Homo sapiens ACY1 (Aminoacylase-1) (entries 1 to 258 of 776)

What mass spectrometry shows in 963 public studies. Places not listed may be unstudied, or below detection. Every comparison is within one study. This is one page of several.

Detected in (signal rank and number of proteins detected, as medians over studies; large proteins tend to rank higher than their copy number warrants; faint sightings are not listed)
kidney tubulointerstitium  no. 46 of 6800 (1 study)
kidney cortex  no. 58 of 6200 (1 study)
kidney  no. 40 of 2700 (10 studies, middle half 28 to 65)
tubulointerstitium  no. 46 of 1300 (1 study)
hepatocytes  no. 99 of 3500 (7 studies, 76 to 380)
jejunal enterocytes  no. 150 of 6200 (1 study)
kidney tubules  no. 160 of 5000 (1 study)
primary hepatocytes  no. 160 of 4900 (3 studies, 120 to 210)
jejunal mucosa  no. 200 of 6400 (1 study)
hepatocyte spheroids  no. 150 of 3200 (3 studies, 140 to 250)
small intestine epithelium  no. 81 of 890 (1 study)
liver  no. 190 of 4700 (21 studies, middle half 150 to 260)
intestinal organoid monolayers (Homo sapiens with microbial community)  no. 220 of 6300 (1 study)
choroid plexus organoids  no. 290 of 6300 (1 study)
HepaRG cells  no. 210 of 2200 (3 studies, 190 to 220)
liver spheroids  no. 280 of 3700 (2 studies, 230 to 330)
SW1463 cells  no. 440 of 8600 (1 study)
HepAD38 cells  no. 310 of 4400 (1 study)
bile  no. 220 of 2000 (2 studies, 190 to 250)
glomeruli  no. 200 of 1600 (3 studies, 190 to 1000)
mammary xenograft tumor (Homo sapiens with Mus musculus)  no. 460 of 8100 (1 study)
3D intestinal model (Homo sapiens with Entamoeba histolytica)  no. 180 of 1200 (1 study)
glomerulus  no. 200 of 1400 (5 studies, 97 to 740)
OPM-2 cells  no. 480 of 8100 (1 study)
ileum  no. 340 of 3500 (1 study)
renal proximal tubular epithelial cells  no. 500 of 7500 (1 study)
renal proximal tubular epithelial cells (Homo sapiens with BK polyomavirus)  no. 520 of 7500 (1 study)
LS180 cells  no. 650 of 11000 (1 study)
VL-17A cells  no. 530 of 6100 (1 study)
retinal pigment epithelium  no. 600 of 7100 (1 study)
LNCaP AI cells  no. 610 of 6700 (1 study)
intestine  no. 380 of 2400 (2 studies, 290 to 480)
terminal ileum  no. 310 of 1500 (1 study)
intestinal epithelial cell monolayers  no. 600 of 5500 (1 study)
RMG-1 cells  no. 410 of 2500 (1 study)
ileal surface epithelium  no. 270 of 1100 (1 study)
C3A cells  no. 490 of 3400 (1 study)
colorectal cancer organoids  no. 680 of 6200 (3 studies, 530 to 2900)
LP-1 cells  no. 810 of 8100 (1 study)
stool  no. 180 of 370 (1 study)
prostate tumor orthograft (Homo sapiens with Mus musculus)  no. 500 of 3000 (1 study)
cultured adipocytes  no. 740 of 6000 (1 study)
3D intestinal model  no. 320 of 1100 (1 study)
AsPC-1 cells  no. 620 of 4000 (3 studies, 250 to 1200)
urine  no. 320 of 1100 (11 studies, middle half 250 to 450)
patient-derived tumoroids  no. 810 of 6600 (1 study)
hepatic progenitor cells  no. 580 of 3400 (1 study)
articular chondrocytes  no. 860 of 7200 (1 study)
feces  no. 260 of 610 (1 study)
stool microbiome (microbial community with Homo sapiens)  no. 290 of 720 (1 study)
HepG2 cells  no. 890 of 6200 (17 studies, middle half 580 to 1100)
cultured breast cell line  no. 940 of 6900 (1 study)
NCI-H292 cells  no. 510 of 2000 (1 study)
enteroids  no. 900 of 6300 (1 study)
UPMD2 cells  no. 670 of 3200 (1 study)
LNCaP cells  no. 850 of 5000 (8 studies, middle half 700 to 1100)
type 2 skeletal muscle fibers  no. 540 of 1900 (1 study)
H460 cells  no. 1000 of 6500 (1 study)
gut microbiome (microbial community with Homo sapiens)  no. 350 of 790 (1 study)
AML cells  no. 980 of 5700 (2 studies, 410 to 1500)
HPAF-II cells  no. 690 of 2700 (3 studies, 540 to 1300)
giant cell tumor of bone cells  no. 1100 of 7000 (1 study)
hESC-derived organoids  no. 1100 of 7200 (1 study)
UPMM2 cells  no. 740 of 3000 (1 study)
adipocytes  no. 820 of 3700 (2 studies, 430 to 1200)
urothelial cells (Homo sapiens with BK polyomavirus)  no. 1200 of 7500 (1 study)
SIG-M5 cells  no. 1000 of 5800 (1 study)
skin tumor  no. 1100 of 6500 (1 study)
induced hepatocytes  no. 1100 of 5900 (1 study)
urothelial cells  no. 1200 of 7500 (1 study)
Huh1 cells  no. 1100 of 5900 (2 studies, 780 to 1300)
OCI-AML3 cells  no. 920 of 4300 (3 studies, 520 to 1600)
hepatocyte-like cells  no. 810 of 3300 (1 study)
anterior lens capsule  no. 1100 of 5500 (1 study)
A1847 cells  no. 950 of 4400 (1 study)
jejunal enteroids  no. 1200 of 6700 (1 study)
liver metastasis  no. 1200 of 7000 (1 study)
MCF7-TR cells  no. 830 of 3100 (1 study)
skin-derived mast cells  no. 940 of 4100 (1 study)
breast  no. 1100 of 5900 (3 studies, 780 to 2600)
WM239A cells  no. 1300 of 7200 (1 study)
brown adipocytes  no. 840 of 3100 (1 study)
K562 cells  no. 1200 of 6000 (22 studies, middle half 990 to 1400)
type 1 skeletal muscle fibers  no. 660 of 1900 (1 study)
Calu-3 cells (Homo sapiens with Severe acute respiratory syndrome coronavirus 2)  no. 1300 of 7400 (3 studies, 1200 to 1700)
melanoma tumor  no. 800 of 2700 (1 study)
pancreatic ductal adenocarcinoma xenograft (Homo sapiens with Mus musculus)  no. 830 of 2800 (1 study)
pancreatic cancer cell lines  no. 940 of 3500 (1 study)
KM12C cells  no. 1300 of 6800 (1 study)
duodenum  no. 580 of 1300 (2 studies)
cardiac microtissue  no. 920 of 3300 (1 study)
teratoma  no. 940 of 3400 (1 study)
Huh-7 Lunet cells  no. 830 of 2700 (1 study)
A375 cells  no. 1200 of 5500 (15 studies, middle half 1000 to 1500)
A375R cells  no. 1200 of 5600 (1 study)
Kasumi-1 cells  no. 1100 of 4500 (3 studies, 440 to 1300)
metastatic pancreatic ductal adenocarcinoma tumor  no. 1400 of 7000 (1 study)
MOLM-13 cells  no. 1300 of 5800 (3 studies, 1100 to 1500)
colon goblet cells  no. 1400 of 6800 (1 study)
NB1 cells  no. 1500 of 8300 (2 studies, 890 to 2200)
left ventricle myocardium  no. 900 of 2800 (1 study)
HFFF2 cells  no. 1400 of 6700 (1 study)
KM12SM cells  no. 1400 of 6700 (1 study)
92-1 cells  no. 930 of 2900 (1 study)
soleus muscle  no. 1200 of 4700 (2 studies, 670 to 1700)
BT40 cells  no. 1200 of 4600 (1 study)
22Rv1 cells  no. 1200 of 5100 (8 studies, middle half 940 to 1400)
cartilage chondrocytes  no. 980 of 3100 (1 study)
subcutaneous adipose tissue  no. 980 of 3100 (4 studies, 660 to 1200)
heart left ventricle  no. 1300 of 5500 (3 studies, 360 to 1800)
HCC1937 cells  no. 1100 of 4100 (1 study)
Huh7 cells (Homo sapiens with SARS coronavirus)  no. 1400 of 6500 (1 study)
bronchial epithelial cells (Homo sapiens with Severe acute respiratory syndrome-related coronavirus)  no. 1300 of 5400 (1 study)
UPMM3 cells  no. 1000 of 3200 (1 study)
Caco-2 cells (Homo sapiens with Severe acute respiratory syndrome coronavirus 2)  no. 1300 of 5100 (4 studies, 890 to 2100)
skeletal muscle fibers  no. 890 of 2400 (4 studies, 560 to 1200)
kidney tubular epithelial cells  no. 1700 of 9200 (1 study)
skeletal muscle  no. 890 of 2400 (13 studies, middle half 680 to 1100)
MCF7 and T47D cells  no. 1600 of 7400 (1 study)
lymph node perfusate  no. 700 of 1500 (1 study)
LS174T cells  no. 1300 of 4700 (2 studies, 1100 to 1400)
H1299 cells  no. 1600 of 7300 (3 studies, 1400 to 2300)
HPAC cells  no. 1200 of 4100 (2 studies, 1100 to 1300)
kidney organoids  no. 1200 of 3800 (2 studies, 1100 to 1200)
1321N1 cells  no. 1900 of 11000 (1 study)
EGI-1 cells  no. 1400 of 5800 (1 study)
tear fluid  no. 1000 of 3100 (4 studies, 600 to 1400)
HD-MB03 cells  no. 1200 of 4300 (2 studies, 1100 to 1400)
ARPE-19 cells  no. 1500 of 6600 (2 studies, 1400 to 1600)
BeWo b30 cells  no. 1200 of 4000 (1 study)
HEL92.1.7 cells  no. 1500 of 5800 (1 study)
OCI-AML2 cells  no. 1400 of 5200 (2 studies, 1000 to 1800)
H441 cells  no. 1700 of 7700 (2 studies)
bronchial epithelial cells (Homo sapiens with Severe acute respiratory syndrome coronavirus 2)  no. 1400 of 5400 (1 study)
synovial membrane  no. 1600 of 7000 (1 study)
tumor  no. 1500 of 6200 (1 study)
SiHa cells (Homo sapiens with Human papillomavirus type 16)  no. 1200 of 3900 (1 study)
microglia  no. 1700 of 7200 (1 study)
visceral adipose tissue  no. 940 of 2300 (3 studies, 420 to 1100)
UMRC-2 cells  no. 980 of 2400 (1 study)
HT-29 cells  no. 1700 of 7500 (5 studies, 1500 to 5200)
mobilized peripheral blood CD34+ cells  no. 1800 of 8300 (1 study)
nasal secretions  no. 750 of 1400 (1 study)
pericytes (Homo sapiens with Human immunodeficiency virus 1 with Severe acute respiratory syndrome coronavirus 2)  no. 1600 of 6500 (1 study)
prostate cancer organoids  no. 1700 of 7100 (1 study)
right atrium  no. 1500 of 5200 (2 studies)
SNU-387 cells  no. 1600 of 6300 (2 studies, 810 to 2400)
colon organoids  no. 1200 of 3300 (3 studies, 1200 to 1800)
colorectal tumor  no. 1500 of 5100 (4 studies, 1200 to 1800)
melanoma  no. 1700 of 7300 (3 studies, 780 to 1900)
colon  no. 1300 of 4300 (6 studies, 870 to 2500)
imBMEP-A cells  no. 1200 of 3500 (1 study)
prostate cancer cells  no. 2000 of 9600 (1 study)
RKO cells  no. 1700 of 7100 (4 studies, 1200 to 2600)
medulloblastoma tumor  no. 1900 of 8300 (1 study)
Caco-2 cells  no. 1500 of 4900 (6 studies, 130 to 1800)
SKM-1 cells  no. 1600 of 6000 (1 study)
left atrium  no. 1500 of 5300 (1 study)
bronchial epithelial cells  no. 1300 of 3700 (3 studies, 980 to 2300)
MD55A3 cells  no. 1800 of 7700 (1 study)
MV4-11 cells  no. 1700 of 6300 (6 studies, 1300 to 2900)
THP-1 cells  no. 1500 of 5100 (15 studies, middle half 1100 to 2200)
pericytes (Homo sapiens with Severe acute respiratory syndrome coronavirus 2)  no. 1700 of 6500 (1 study)
THP-1 cells (Homo sapiens with Mycobacterium marinum)  no. 1200 of 3100 (1 study)
SUM159PT cells  no. 1700 of 6400 (3 studies, 1400 to 2000)
NB4 cells  no. 1500 of 4900 (2 studies, 1300 to 1700)
rectal cancer  no. 1400 of 4000 (1 study)
trigeminal ganglion  no. 1000 of 2300 (1 study)
medulla oblongata  no. 1200 of 2900 (1 study)
ovarian tumor  no. 1900 of 7300 (3 studies, 1500 to 2000)
CD34+ hematopoietic stem/progenitor cells  no. 1800 of 7000 (1 study)
lentoid bodies  no. 2000 of 8700 (1 study)
SK-MEL-2 cells  no. 1800 of 6600 (1 study)
glioblastoma cells  no. 1800 of 6800 (4 studies, 1400 to 3300)
pericytes  no. 1800 of 6500 (1 study)
colorectal adenoma  no. 1600 of 5200 (2 studies, 1200 to 2000)
bone marrow stromal stem cells  no. 1300 of 3700 (1 study)
adrenal gland  no. 1700 of 6300 (3 studies, 1200 to 1900)
Huh7 cells  no. 1900 of 7500 (8 studies, middle half 1400 to 2500)
hTERT RPE-1 cells  no. 1900 of 7100 (3 studies, 1900 to 2000)
SK-MEL-147 cells  no. 2000 of 8000 (1 study)
ovarian carcinoma  no. 1500 of 4400 (1 study)
thyroid gland  no. 1400 of 4000 (3 studies, 670 to 1500)
T47D cells  no. 1600 of 4800 (7 studies, 1100 to 2800)
iPSC-derived macrophages  no. 1500 of 4500 (4 studies, 1200 to 1800)
TEX cells  no. 1900 of 6800 (1 study)
pancreas  no. 1800 of 6200 (3 studies, 1300 to 2400)
pancreatic stroma  no. 1700 of 5300 (1 study)
H9 embryonic stem cells  no. 1500 of 4600 (1 study)
skin organoid epidermis  no. 1900 of 7100 (1 study)
olfactory neuroepithelial cells  no. 1200 of 2900 (1 study)
transplanted colon organoids  no. 1600 of 4700 (1 study)
OMM2.5 cells  no. 1300 of 3400 (1 study)
blood  no. 1100 of 2200 (2 studies, 340 to 1800)
MDA-MB-468 cells  no. 2200 of 8800 (2 studies, 2000 to 2300)
embryonic stem cells  no. 2100 of 8100 (4 studies, 1400 to 2700)
pancreatic cancer cells  no. 1900 of 7000 (2 studies, 1300 to 2600)
Huh7 cells (Homo sapiens with MERS coronavirus)  no. 1900 of 6900 (1 study)
nasal mucosa  no. 1500 of 4000 (1 study)
aortic smooth muscle cells  no. 1700 of 5300 (1 study)
pancreatic duct-like organoids  no. 1700 of 5200 (2 studies, 1600 to 1700)
OVSAHO cells  no. 1700 of 5000 (1 study)
U2OS cells  no. 1900 of 6600 (13 studies, middle half 1700 to 2300)
THP-1 macrophages (Homo sapiens with Vaccinia virus)  no. 2000 of 7200 (1 study)
induced pluripotent stem cells  no. 2100 of 7500 (14 studies, middle half 1900 to 2600)
SW620 cells  no. 2000 of 6700 (4 studies, 1700 to 2500)
embryoid bodies  no. 2000 of 7200 (1 study)
MM6 cells  no. 1900 of 5900 (1 study)
breast tumor  no. 1600 of 4600 (5 studies, 550 to 2300)
colon mucosa  no. 1500 of 3700 (4 studies, 1200 to 1700)
Hs 766T cells  no. 1300 of 2700 (1 study)
synovial fibroblasts  no. 1900 of 6000 (1 study)
low-grade serous ovarian carcinoma cell lines  no. 1800 of 5500 (1 study)
SET-2 cells  no. 1900 of 5900 (1 study)
luminal progenitor cells  no. 1900 of 5800 (1 study)
THP-1 macrophages  no. 1700 of 4800 (9 studies, middle half 1400 to 1800)
hematopoietic stem cells  no. 1400 of 3500 (1 study)
Mono-Mac-6 cells  no. 1900 of 6000 (1 study)
MFM223 and MDA-MB-231 cells  no. 2000 of 6900 (1 study)
MIA PaCa-2 cells  no. 1900 of 6100 (9 studies, middle half 1500 to 2000)
prostate tumor xenograft  no. 940 of 1500 (1 study)
gastric cancer cell lines  no. 2100 of 7500 (1 study)
LX-2 cells  no. 2100 of 7300 (2 studies)
BJ-5ta cells  no. 2000 of 6400 (1 study)
limbal epithelial stem cells  no. 1600 of 4100 (1 study)
HCA2 fibroblasts  no. 1100 of 2000 (1 study)
muscle-tendon tissue  no. 1400 of 3000 (1 study)
lymph node  no. 1100 of 2000 (1 study)
thyroid  no. 1100 of 1900 (1 study)
stem cell-derived islets  no. 1700 of 4700 (1 study)
U-87 MG cells  no. 2100 of 7400 (3 studies, 1900 to 3200)
LPS141 cells  no. 2000 of 6600 (1 study)
H292 cells  no. 1000 of 1700 (1 study)
metastatic tumor  no. 1100 of 2100 (1 study)
municipal wastewater influent (microbial community with Homo sapiens)  no. 2400 of 9000 (1 study)
lung  no. 2200 of 7300 (4 studies, 870 to 5200)
SW1710 cells  no. 1300 of 2500 (1 study)
HEL cells  no. 1900 of 5500 (1 study)
cancer-associated fibroblasts  no. 2100 of 6700 (2 studies, 1900 to 2200)
OE19 cells  no. 1500 of 3200 (1 study)
brain  no. 1800 of 4900 (4 studies, 1200 to 2200)
lymphoma cell lines  no. 2500 of 9100 (1 study)
medulloblastoma  no. 2300 of 7700 (2 studies, 1800 to 2700)
prostate  no. 1300 of 2500 (3 studies, 1300 to 1700)
MCF10A cells  no. 1700 of 4500 (10 studies, middle half 1300 to 2000)
HaCaT cells  no. 2200 of 7500 (4 studies, 1700 to 2600)
SW480 cells  no. 2200 of 7400 (6 studies, 1500 to 3300)
ME-1 cells  no. 2000 of 5800 (1 study)
surgical drain fluid  no. 1100 of 1700 (1 study)
MEG-01 cells  no. 2200 of 7300 (2 studies, 2000 to 2500)
left ventricle  no. 1900 of 5000 (5 studies, 1100 to 2200)
olfactory bulb  no. 1500 of 3000 (2 studies, 1300 to 1600)
HT-1080 cells  no. 1900 of 5000 (5 studies, 1400 to 2600)
dermal fibroblasts  no. 1900 of 5000 (7 studies, 1400 to 3200)
IGROV1 cells  no. 1900 of 5200 (1 study)
N/TERT keratinocytes  no. 1800 of 4700 (1 study)
myoblasts  no. 1500 of 3400 (1 study)
acute myeloid leukemia cells  no. 1700 of 4300 (1 study)